Staphylococcus aureus SAOUHSC_00656 – DhaL domain-containing protein

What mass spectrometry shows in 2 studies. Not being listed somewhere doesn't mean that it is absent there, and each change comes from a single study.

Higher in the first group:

• monensin-resistant mutant 2 vs susceptible parent strain, in Staphylococcus aureus USA300 JE2 strains grown in Mueller-Hinton broth: 1.6x (n=2)
• monensin-resistant mutant 3 vs susceptible parent strain, in Staphylococcus aureus USA300 JE2 strains grown in Mueller-Hinton broth: 1.3x (n=2)
• monensin-resistant mutant 4 vs susceptible parent strain, in Staphylococcus aureus USA300 JE2 strains grown in Mueller-Hinton broth: 1.5x (n=2)
• 3.13 µM I16 vs DMSO, stationary phase, in Staphylococcus aureus NCTC 8325 cultures in stationary growth phase: 1.7x (n=3)